== lysP – Lysine-specific permease LysP, Escherichia coli ==

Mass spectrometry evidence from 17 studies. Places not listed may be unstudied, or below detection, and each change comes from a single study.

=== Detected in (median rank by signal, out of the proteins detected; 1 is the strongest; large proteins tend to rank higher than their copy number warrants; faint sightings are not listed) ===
  cultured cells [no. 1300 of 2100 (14 studies, middle half 860 to 1400)]

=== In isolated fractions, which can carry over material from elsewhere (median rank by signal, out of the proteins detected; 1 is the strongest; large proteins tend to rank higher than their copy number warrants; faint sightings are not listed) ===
  cultured cells, protein aggregates [no. 130 of 2400 (1 study)]

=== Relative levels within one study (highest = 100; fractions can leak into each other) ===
  fractions of cultured cells: membrane vesicles, gradient fraction 4 100, membrane vesicles, gradient fraction 3 83, membrane vesicles, gradient fraction 5 81, membrane vesicles, gradient fraction 2 65, down to membrane vesicles 29

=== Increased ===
  TMN vs water control [biofilms of Escherichia coli strain Ec223]: 2.3x (n=4)
  aerobic vs anaerobic growth, wild type [Escherichia coli K-12 MG1655 cells grown in MOPS glucose minimal medium]: 1.6x (n=3)
  hfq deletion vs wild type [Escherichia coli K-12 MG1655 cells grown in Gutnick minimal medium and nitrogen-starved for 24 h]: 2x (n=3)

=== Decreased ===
  editing-deficient IleRS vs wild-type IleRS, both with clpB deletion and norvaline added [Escherichia coli K-12 cells]: 2.6x (n=4)
  norvaline added vs no addition, editing-deficient IleRS with clpB deletion [Escherichia coli K-12 cells]: 3.6x (n=4)
  norvaline added vs no addition, editing-deficient IleRS [Escherichia coli K-12 cells]: 2.5x (n=4)
  argR deletion vs wild type, both in glucose [Escherichia coli BW25113 cells grown in M9 minimal medium]: 1.6x (n=3)
  glucose plus casamino acids vs glucose only, wild type [Escherichia coli BW25113 cells grown in M9 minimal medium]: quantified only in WT glucose (n=3)
  glucose plus casamino acids vs glucose only, argR deletion [Escherichia coli BW25113 cells grown in M9 minimal medium]: quantified only in argR glucose (n=3)

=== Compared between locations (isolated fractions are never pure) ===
  Tris/Triton X-100-soluble fraction vs Tris-soluble fraction [Escherichia coli K-12 MG1655 cells grown in LB to early stationary phase]: quantified only in Triton-soluble (n=3)